Title: Wdr24 GATOR2 complex protein WDR24, Mus musculus [Q8CFJ9]

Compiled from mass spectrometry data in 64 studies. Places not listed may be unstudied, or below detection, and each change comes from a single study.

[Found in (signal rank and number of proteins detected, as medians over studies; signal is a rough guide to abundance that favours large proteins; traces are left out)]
• MIN6 cells	#2500 of 8300 (1 study)
• subcutaneous adipose tissue	#2900 of 6200 (2 studies, 2100 to 3600)
• activated CD4+ T cells	#2600 of 4600 (2 studies, 2600 to 2700)
• visceral adipose tissue	#3100 of 6400 (2 studies, 2400 to 3800)
• brown adipose tissue	#3600 of 7900 (1 study)
• naive CD4+ T cells	#2900 of 4500 (1 study)
• CD4+ T cells	#4000 of 7400 (2 studies, 3200 to 4800)
• kidney tubules	#3500 of 5600 (1 study)
• spinal cord macrophages	#4300 of 8400 (1 study)
• podocytes	#4100 of 7400 (1 study)
• B cells	#4000 of 7000 (2 studies, 4000 to 4100)
• testis	#4500 of 8400 (1 study)
• brain	#4000 of 6600 (7 studies, 2200 to 5000)
• primary neurons	#4700 of 9200 (1 study)
• striatum	#4700 of 8800 (1 study)
• hippocampal neurons	#4500 of 8000 (1 study)
• microglia	#4800 of 8500 (2 studies, 3700 to 5800)
• pancreatic islets	#4800 of 8500 (2 studies, 4500 to 5100)
• fibroblasts	#4600 of 7900 (1 study)
• kidney	#4500 of 7400 (4 studies, 2700 to 5500)
• glomeruli	#5200 of 9700 (1 study)
• Th2 cells	#4500 of 7200 (2 studies, 4400 to 4500)
• pancreas	#4800 of 7900 (1 study)
• liver	#4800 of 8000 (6 studies, 3900 to 5600)
• IMG microglial cells	#4900 of 8100 (1 study)
• hippocampus	#4700 of 7300 (3 studies, 3100 to 5200)
• bone marrow inflammatory monocytes	#4500 of 6700 (1 study)
• dorsal root ganglion	#5200 of 8800 (2 studies, 5000 to 5500)
• blood progenitor cells	#5200 of 8300 (1 study)
• colon epithelial cells	#5100 of 7700 (1 study)
• kidney glomerulus	#5600 of 8800 (1 study)
• thalamus	#5800 of 8800 (1 study)
• embryonic fibroblasts	#5900 of 8900 (2 studies, 5500 to 6200)
• lung	#6300 of 9400 (2 studies, 6100 to 6400)
• hepatoma cells	#6000 of 8600 (1 study)

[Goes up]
• 4 weeks vs 1 week of age — brain of C57BL/6J mice — 1.5x (n=9)
• 450 mOsm/l medium vs 350 mOsm/l control, both at 37 °C — quiescent primary lung fibroblasts from mice, grown to confluence in culture — 1.4x (n=2)
• zygotene vs leptotene spermatocytes — sorted male germ cells from mouse testis — 1.7x (n=3)

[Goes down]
• activated vs naive — primary B cells from mouse lymph nodes — 2.7x (n=3)
• LPS and IL-4 (24 h) vs naive — CD19+ B cells sorted from lymph nodes of adult C57BL/6 mice — 1.9x (n=3)
• anti-CD40 (40 h) vs naive — B cells purified from lymph nodes of adult C57BL/6 mice — 1.6x (n=3)
• anti-CD40 + IL-4 (40 h) vs naive — B cells purified from lymph nodes of adult C57BL/6 mice — 2.5x (n=3)
• anti-IgM (40 h) vs naive — B cells purified from lymph nodes of adult C57BL/6 mice — 2.9x (n=3)
• anti-IgM + anti-CD40 (40 h) vs naive — B cells purified from lymph nodes of adult C57BL/6 mice — 1.9x (n=3); this study has 2 more such comparisons
• wild-type C. rodentium-attached cells (6 dpi) vs uninfected — EpCAM+ colonic epithelial cells sorted from distal colon of C57BL/6 mice — 1.8x (n=3)
• CRM12 C. rodentium-attached cells (6 dpi) vs uninfected — EpCAM+ colonic epithelial cells sorted from distal colon of C57BL/6 mice — 1.6x (n=3)
• wild-type Citrobacter rodentium infection vs uninfected — intestinal epithelial cells isolated from the colon of mice — 1.5x (n=2)

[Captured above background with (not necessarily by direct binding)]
• LysoTag lysosome IP vs mock IP, wild-type VPS35 — anti-HA pull-downs from immortalized mouse embryonic fibroblasts — 8.3x (n=6)
• LysoTag lysosome IP vs mock IP — anti-HA pull-downs from homozygous VPS35 D620N knock-in mouse embryonic fibroblasts — 7.5x (n=6)
• TMEM192-3xHA anti-HA LysoIP vs untagged background, cells without human APOE — anti-HA lysosome immunoprecipitates from mouse Neuro-2a neuroblastoma cells — 13x (n=3)
• TMEM192-3xHA anti-HA LysoIP vs untagged background, cells expressing human APOE3 — anti-HA lysosome immunoprecipitates from mouse Neuro-2a neuroblastoma cells — 24x (n=3)
• TMEM192-3xHA anti-HA LysoIP vs untagged background, cells expressing human APOE4 — anti-HA lysosome immunoprecipitates from mouse Neuro-2a neuroblastoma cells — 12x (n=3)

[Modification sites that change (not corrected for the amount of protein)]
• S470 phosphorylation (Q8CFJ9): EPO vs untreated, wild-type JAK2 — mouse Ba/F3 pro-B cells expressing JAK2 — 1.8x higher (n=4)
• S470 phosphorylation (Q8CFJ9): human ULK1 re-expression vs vector control, both starved in HBSS — ULK1/ULK2 double knockout mouse embryonic fibroblasts — 4.1x higher (n=5)
• S496 phosphorylation (Q8CFJ9): antimycin A vs untreated, both insulin-stimulated — mouse 3T3-L1 adipocytes differentiated in culture — 5.4x higher (n=4)
• S496 phosphorylation (Q8CFJ9): antimycin A vs untreated, both unstimulated — mouse 3T3-L1 adipocytes differentiated in culture — 4.6x higher (n=4)
• S594 phosphorylation (Q8CFJ9): ruxolitinib and EPO vs EPO alone, wild-type JAK2 — mouse Ba/F3 pro-B cells expressing JAK2 — 1.7x higher (n=4)
• S594 and/or S598 phosphorylation (Q8CFJ9): dexamethasone vs untreated, both insulin-stimulated — mouse 3T3-L1 adipocytes differentiated in culture — 1.6x lower (n=4)
• S594 and/or S598 phosphorylation (Q8CFJ9): dexamethasone vs untreated, both unstimulated — mouse 3T3-L1 adipocytes differentiated in culture — 1.8x lower (n=4)
• S594 and/or S598 phosphorylation (Q8CFJ9): TNF vs untreated, both unstimulated — mouse 3T3-L1 adipocytes differentiated in culture — 2x lower (n=4)
• S598 phosphorylation (Q8CFJ9): ruxolitinib and EPO vs EPO alone, wild-type JAK2 — mouse Ba/F3 pro-B cells expressing JAK2 — 1.7x higher (n=4)